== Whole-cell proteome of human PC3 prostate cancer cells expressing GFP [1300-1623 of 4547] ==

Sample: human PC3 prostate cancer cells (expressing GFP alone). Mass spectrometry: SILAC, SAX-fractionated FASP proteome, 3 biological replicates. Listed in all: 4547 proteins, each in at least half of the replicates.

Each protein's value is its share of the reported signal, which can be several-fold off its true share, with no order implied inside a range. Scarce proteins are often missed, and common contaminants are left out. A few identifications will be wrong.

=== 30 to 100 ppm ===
AAMP, Angio-associated migratory cell protein
ABCF3, ATP-binding cassette sub-family F member 3
ABRACL, Costars family protein ABRACL
ACADM, Medium-chain specific acyl-CoA dehydrogenase, mitochondrial
ACTR1A, Alpha-centractin
ADGRE5, Adhesion G protein-coupled receptor E5
ADISSP, Adipose-secreted signaling protein
ADO, 2-aminoethanethiol dioxygenase
ADRM1, Proteasomal ubiquitin receptor ADRM1
AK4, Adenylate kinase 4, mitochondrial
ALDOC, Fructose-bisphosphate aldolase C
ANO10, Anoctamin-10
AP1G1, AP-1 complex subunit gamma-1
AP2A2, AP-2 complex subunit alpha-2
ARHGEF1, Rho guanine nucleotide exchange factor 1
ARL6IP5, PRA1 family protein 3
ATG7, Ubiquitin-like modifier-activating enzyme ATG7
ATP13A1, Endoplasmic reticulum transmembrane helix translocase
ATP1B1, Sodium/potassium-transporting ATPase subunit beta-1
ATP1B3, Sodium/potassium-transporting ATPase subunit beta-3
ATP5F1D, ATP synthase F(1) complex subunit delta, mitochondrial
ATP6AP2, Renin receptor
BAG2, BAG family molecular chaperone regulator 2
BAG3, BAG family molecular chaperone regulator 3
BAG6, Large proline-rich protein BAG6
BBS9, Protein PTHB1
BCL2L1, Bcl-2-like protein 1
BRIX1, Ribosome biogenesis protein BRX1 homolog
BTF3, Transcription factor BTF3
CALD1, Caldesmon
CAMK2D, Calcium/calmodulin-dependent protein kinase type II subunit delta
CAV1, Caveolin-1
CBX1, Chromobox protein homolog 1
CD151, CD151 antigen
CDA, Cytidine deaminase
CDK5, Cyclin-dependent kinase 5
CDV3, Protein CDV3 homolog
CHP1, Calcineurin B homologous protein 1
CISD1, CDGSH iron-sulfur domain-containing protein 1
CKMT1A, Creatine kinase U-type, mitochondrial
CLUH, Clustered mitochondria protein homolog
CNP, 2',3'-cyclic-nucleotide 3'-phosphodiesterase
COMT, Catechol O-methyltransferase
COPZ1, Coatomer subunit zeta-1
COX5B, Cytochrome c oxidase subunit 5B, mitochondrial
CPOX, Oxygen-dependent coproporphyrinogen-III oxidase, mitochondrial
CPSF1, Cleavage and polyadenylation specificity factor subunit 1
CPSF7, Cleavage and polyadenylation specificity factor subunit 7
CRABP2, Cellular retinoic acid-binding protein 2
CRK, Adapter molecule crk
CSK, Tyrosine-protein kinase CSK
CSNK1A1, Casein kinase I isoform alpha
CUL4B, Cullin-4B
CYB5B, Cytochrome b5 type B
DAG1, Dystroglycan 1
DBNL, Drebrin-like protein
DCPS, m7GpppX diphosphatase
DDX23, Probable ATP-dependent RNA helicase DDX23
DHX16, Pre-mRNA-splicing factor ATP-dependent RNA helicase DHX16
DIABLO, Diablo IAP-binding mitochondrial protein
DIS3, Exosome complex exonuclease RRP44
DLST, Dihydrolipoyllysine-residue succinyltransferase component of 2-oxoglutarate dehydrogenase complex, mitochondrial
DNAJA3, DnaJ homolog subfamily A member 3, mitochondrial
DNAJB11, DnaJ homolog subfamily B member 11
DNAJC13, DnaJ homolog subfamily C member 13
DNAJC3, DnaJ homolog subfamily C member 3
DNM2, Dynamin-2
DUSP3, Dual specificity protein phosphatase 3
ECI1, Enoyl-CoA delta isomerase 1, mitochondrial
EDC4, Enhancer of mRNA-decapping protein 4
EIF2B2, Translation initiation factor eIF2B subunit beta
EIF2B3, Translation initiation factor eIF2B subunit gamma
EIF2B5, Translation initiation factor eIF2B subunit epsilon
EIF4E, Eukaryotic translation initiation factor 4E
EMC2, ER membrane protein complex subunit 2
EMC3, ER membrane protein complex subunit 3
EPS15L1, Epidermal growth factor receptor substrate 15-like 1
ERAP1, Endoplasmic reticulum aminopeptidase 1
ERGIC3, Endoplasmic reticulum-Golgi intermediate compartment protein 3
ERLIN2, Erlin-2
EXOC2, Exocyst complex component 2
EXOC4, Exocyst complex component 4
EXOSC10, Exosome complex component 10
FAM120A, Constitutive coactivator of PPAR-gamma-like protein 1
FAM91A1, Protein FAM91A1
FAM98B, Protein FAM98B
FHL2, Four and a half LIM domains protein 2
FKBP10, Peptidyl-prolyl cis-trans isomerase FKBP10
FTSJ3, pre-rRNA 2'-O-ribose RNA methyltransferase FTSJ3
FUBP3, Far upstream element-binding protein 3
FUT8, Alpha-(1,6)-fucosyltransferase
G3BP2, Ras GTPase-activating protein-binding protein 2
GBA1, Lysosomal acid glucosylceramidase
GEMIN5, Gem-associated protein 5
GET4, Golgi to ER traffic protein 4 homolog
GGCT, Gamma-glutamylcyclotransferase
GIPC1, PDZ domain-containing protein GIPC1
GLS, Glutaminase kidney isoform, mitochondrial
GM2A, Ganglioside GM2 activator
GMDS, GDP-mannose 4,6 dehydratase
GNB2, Guanine nucleotide-binding protein G(I)/G(S)/G(T) subunit beta-2
GPRC5A, Retinoic acid-induced protein 3
GPRC5C, G-protein coupled receptor family C group 5 member C
GPX8, Probable glutathione peroxidase 8
GSDMD, Gasdermin-D
HAGH, Hydroxyacylglutathione hydrolase, mitochondrial
HCCS, Holocytochrome c-type synthase
HDAC2, Histone deacetylase 2
HEATR1, HEAT repeat-containing protein 1
HEBP1, Heme-binding protein 1
HMGN3/HMGN2, High mobility group nucleosome-binding domain-containing protein 3
HOXB13, Homeobox protein Hox-B13
IDH3B, Isocitrate dehydrogenase [NAD] subunit beta, mitochondrial
IGBP1, Immunoglobulin-binding protein 1
IGF2BP2, Insulin-like growth factor 2 mRNA-binding protein 2
ILK, Scaffold protein ILK
INF2, Inverted formin-2
IPO9, Importin-9
ISOC2, Isochorismatase domain-containing protein 2
ITPA, Inosine triphosphate pyrophosphatase
JPT2, Jupiter microtubule associated homolog 2
L2HGDH, L-2-hydroxyglutarate dehydrogenase, mitochondrial
L3HYPDH, Trans-3-hydroxy-L-proline dehydratase
LANCL1, Glutathione S-transferase LANCL1
LNPK, Endoplasmic reticulum junction formation protein lunapark
LUC7L2/FMC1, Putative RNA-binding protein Luc7-like 2
LYPLA2, Acyl-protein thioesterase 2
MAGT1, Dolichyl-diphosphooligosaccharide--protein glycosyltransferase subunit MAGT1
MAP2K1, Dual specificity mitogen-activated protein kinase kinase 1
ME1, NADP-dependent malic enzyme
METAP2, Methionine aminopeptidase 2
METTL13, eEF1A lysine and N-terminal methyltransferase
MMS19, MMS19 nucleotide excision repair protein homolog
MOB1B/MOB1A, MOB kinase activator 1B
MPRIP, Myosin phosphatase Rho-interacting protein
MRPS15, Small ribosomal subunit protein uS15m
MRPS23, Small ribosomal subunit protein mS23
MRPS27, Small ribosomal subunit protein mS27
MRPS7, Small ribosomal subunit protein uS7m
MTA2, Metastasis-associated protein MTA2
MTCH2, Mitochondrial carrier homolog 2
MTREX, Exosome RNA helicase MTR4
MYADM, Myeloid-associated differentiation marker
MYCBP, c-Myc-binding protein
MYO6, Unconventional myosin-VI
NAA10, N-alpha-acetyltransferase 10
NAA50, N-alpha-acetyltransferase 50
NAPG, Gamma-soluble NSF attachment protein
NCAPD2, Condensin complex subunit 1
NCAPG, Condensin complex subunit 3
NCLN, BOS complex subunit NCLN
NCOA5, Nuclear receptor coactivator 5
NCSTN, Nicastrin
NDRG3, Protein NDRG3
NDUFA10, NADH dehydrogenase [ubiquinone] 1 alpha subcomplex subunit 10, mitochondrial
NDUFA13, NADH dehydrogenase [ubiquinone] 1 alpha subcomplex subunit 13
NDUFA5, NADH dehydrogenase [ubiquinone] 1 alpha subcomplex subunit 5
NDUFA8, NADH dehydrogenase [ubiquinone] 1 alpha subcomplex subunit 8
NDUFB10, NADH dehydrogenase [ubiquinone] 1 beta subcomplex subunit 10
NDUFB9, NADH dehydrogenase [ubiquinone] 1 beta subcomplex subunit 9
NEDD8, Ubiquitin-like protein NEDD8
NHERF1, Na(+)/H(+) exchange regulatory cofactor NHE-RF1
NHP2, H/ACA ribonucleoprotein complex subunit 2
NIF3L1, NIF3-like protein 1
NIPSNAP2, Protein NipSnap homolog 2
NOSIP, Nitric oxide synthase-interacting protein
NPM3, Nucleoplasmin-3
NRBP1, Nuclear receptor-binding protein
NT5DC2, 5'-nucleotidase domain-containing protein 2
NUDCD2, NudC domain-containing protein 2
NUP98, Nuclear pore complex protein Nup98-Nup96
OAS3, 2'-5'-oligoadenylate synthase 3
OGT, UDP-N-acetylglucosamine--peptide N-acetylglucosaminyltransferase 110 kDa subunit
OXCT1, Succinyl-CoA:3-ketoacid coenzyme A transferase 1, mitochondrial
OXSR1, Serine/threonine-protein kinase OSR1
PABPC4, Polyadenylate-binding protein 4
PABPN1/BCL2L2, Polyadenylate-binding protein 2
PACSIN2, Protein kinase C and casein kinase substrate in neurons protein 2
PAPSS1, Bifunctional 3'-phosphoadenosine 5'-phosphosulfate synthase 1
PCYT1A/PCYT1B, Choline-phosphate cytidylyltransferase A
PDLIM5, PDZ and LIM domain protein 5
PFAS, Phosphoribosylformylglycinamidine synthase
PGAM5, Serine/threonine-protein phosphatase PGAM5, mitochondrial
PHF6, PHD finger protein 6
PIP4K2C, Phosphatidylinositol 5-phosphate 4-kinase type-2 gamma
PITPNB, Phosphatidylinositol transfer protein beta isoform
PKP1, Plakophilin-1
PLAT, Tissue-type plasminogen activator
PLCG1, 1-phosphatidylinositol 4,5-bisphosphate phosphodiesterase gamma-1
PLCXD3, PI-PLC X domain-containing protein 3
PLOD3, Multifunctional procollagen lysine hydroxylase and glycosyltransferase LH3
PLS1, Plastin-1
PML, Protein PML
PMPCB, Mitochondrial-processing peptidase subunit beta
PNPT1, Polyribonucleotide nucleotidyltransferase 1, mitochondrial
POGLUT3, Protein O-glucosyltransferase 3
POLR1C, DNA-directed RNA polymerases I and III subunit RPAC1
POLR2A, DNA-directed RNA polymerase II subunit RPB1
POLR2B, DNA-directed RNA polymerase II subunit RPB2
POR, NADPH--cytochrome P450 reductase
PPID, Peptidyl-prolyl cis-trans isomerase D
PPIH, Peptidyl-prolyl cis-trans isomerase H
PPM1G, Protein phosphatase 1G
PPP5C, Serine/threonine-protein phosphatase 5
PPP6R3, Serine/threonine-protein phosphatase 6 regulatory subunit 3
PRKAG1, 5'-AMP-activated protein kinase subunit gamma-1
PRPS1, Ribose-phosphate pyrophosphokinase 1
PSIP1, PC4 and SFRS1-interacting protein
PSMD14, 26S proteasome non-ATPase regulatory subunit 14
PTDSS1, Phosphatidylserine synthase 1
PTGES2, Prostaglandin E synthase 2
PTMS, Parathymosin
PTPA, Serine/threonine-protein phosphatase 2A activator
PTPN1, Tyrosine-protein phosphatase non-receptor type 1
PTRH2, Peptidyl-tRNA hydrolase 2, mitochondrial
PWP2, Periodic tryptophan protein 2 homolog
PYCR2, Pyrroline-5-carboxylate reductase 2
RAB3GAP1, Rab3 GTPase-activating protein catalytic subunit
RAB3GAP2, Rab3 GTPase-activating protein non-catalytic subunit
RAB5A/RAB5C, Ras-related protein Rab-5A
RAC2, Ras-related C3 botulinum toxin substrate 2
RAP1B/RAP1BL, Ras-related protein Rap-1b
RAP1GDS1, Rap1 GTPase-GDP dissociation stimulator 1
REXO2, Oligoribonuclease, mitochondrial
RFC4, Replication factor C subunit 4
RLIG1, RNA ligase 1
RMDN1, Regulator of microtubule dynamics protein 1
RNMT, mRNA cap guanine-N(7) methyltransferase
RO60, RNA-binding protein RO60
RPAP3, RNA polymerase II-associated protein 3
RPRD1B, Regulation of nuclear pre-mRNA domain-containing protein 1B
RPS15, Small ribosomal subunit protein uS19
RPS27, Small ribosomal subunit protein eS27
RPS27A/UBB, Ubiquitin-ribosomal protein eS31 fusion protein
RPS6KA3, Ribosomal protein S6 kinase alpha-3
RRAS, Ras-related protein R-Ras
S100A2, Protein S100-A2
SAFB, Scaffold attachment factor B1
SART1, U4/U6.U5 tri-snRNP-associated protein 1
SCARB2, Lysosome membrane protein 2
SCFD1, Sec1 family domain-containing protein 1
SCRN1, Secernin-1
SDHC, Succinate dehydrogenase cytochrome b560 subunit, mitochondrial
SEC23IP, SEC23-interacting protein
SEC63, Translocation protein SEC63 homolog
SEPTIN10, Septin-10
SEPTIN11, Septin-11
SF1, Splicing factor 1
SH3GL1, Endophilin-A2
SKIC3, Superkiller complex protein 3
SLC16A3, Monocarboxylate transporter 4
SLC1A5, Neutral amino acid transporter B(0)
SLC25A12, Electrogenic aspartate/glutamate antiporter SLC25A12, mitochondrial
SLC25A22, Mitochondrial glutamate carrier 1
SLC25A6, ADP/ATP translocase 3
SLC33A1, Acetyl-coenzyme A transporter 1
SMARCA1, SWI/SNF-related matrix-associated actin-dependent regulator of chromatin subfamily A member 1
SMARCA5, SWI/SNF-related matrix-associated actin-dependent regulator of chromatin subfamily A member 5
SMC1A, Structural maintenance of chromosomes protein 1A
SMC2, Structural maintenance of chromosomes protein 2
SMC3, Structural maintenance of chromosomes protein 3
SMC4, Structural maintenance of chromosomes protein 4
SNRPB2, U2 small nuclear ribonucleoprotein B''
SNX1, Sorting nexin-1
SON, Protein SON
SPCS2, Signal peptidase complex subunit 2
SRC, Proto-oncogene tyrosine-protein kinase Src
SUMO2, Small ubiquitin-related modifier 2
SYNE1, Nesprin-1
SYNJ2BP, Synaptojanin-2-binding protein
SYPL1, Synaptophysin-like protein 1
TBC1D5, TBC1 domain family member 5
TBL1XR1, F-box-like/WD repeat-containing protein TBL1XR1
TBRG4, FAST kinase domain-containing protein 4
TEX264, Testis-expressed protein 264
THEM6, Protein THEM6
THOC2, THO complex subunit 2
THOC3, THO complex subunit 3
TIMM9, Mitochondrial import inner membrane translocase subunit Tim9
TK1, Thymidine kinase, cytosolic
TM9SF3, Transmembrane 9 superfamily member 3
TM9SF4, Transmembrane 9 superfamily member 4
TMED5, Transmembrane emp24 domain-containing protein 5
TMED7/TICAM2, Transmembrane emp24 domain-containing protein 7
TNPO2, Transportin-2
TOMM22, Mitochondrial import receptor subunit TOM22 homolog
TOP2A, DNA topoisomerase 2-alpha
TP53BP1, TP53-binding protein 1
TPD52, Tumor protein D52
TPMT, Thiopurine S-methyltransferase
TPP2, Tripeptidyl-peptidase 2
TRA2A, Transformer-2 protein homolog alpha
TRAM1, Translocating chain-associated membrane protein 1
TRMT1, tRNA (guanine(26)-N(2))-dimethyltransferase
TUBGCP2, Gamma-tubulin complex component 2
UBA2, SUMO-activating enzyme subunit 2
UBE2D3/UBE2D2, Ubiquitin-conjugating enzyme E2 D3
UBQLN1, Ubiquilin-1
UCHL3, Ubiquitin carboxyl-terminal hydrolase isozyme L3
UCHL5, Ubiquitin carboxyl-terminal hydrolase isozyme L5
UFC1, Ubiquitin-fold modifier-conjugating enzyme 1
UFD1, Ubiquitin recognition factor in ER-associated degradation protein 1
UROD, Uroporphyrinogen decarboxylase
USP39, Ubiquitin carboxyl-terminal hydrolase 39
UTP20, Small subunit processome component 20 homolog
UTRN, Utrophin
VAMP7, Vesicle-associated membrane protein 7
VAMP8, Vesicle-associated membrane protein 8
VPS16, Vacuolar protein sorting-associated protein 16 homolog
VPS28, Vacuolar protein sorting-associated protein 28 homolog
VPS45, Vacuolar protein sorting-associated protein 45
VPS52, Vacuolar protein sorting-associated protein 52 homolog
VTI1B, Vesicle transport through interaction with t-SNAREs homolog 1B
WASHC2A/WASHC2C, WASH complex subunit 2A
WASHC5, WASH complex subunit 5
WBP2, WW domain-binding protein 2
WDR3, WD repeat-containing protein 3
WDR44, WD repeat-containing protein 44
WDR77, Methylosome protein WDR77
YAP1, Transcriptional coactivator YAP1
YTHDF2, YTH domain-containing family protein 2
ZNF185, Zinc finger protein 185
ZNRD2, Protein ZNRD2
ZW10, Centromere/kinetochore protein zw10 homolog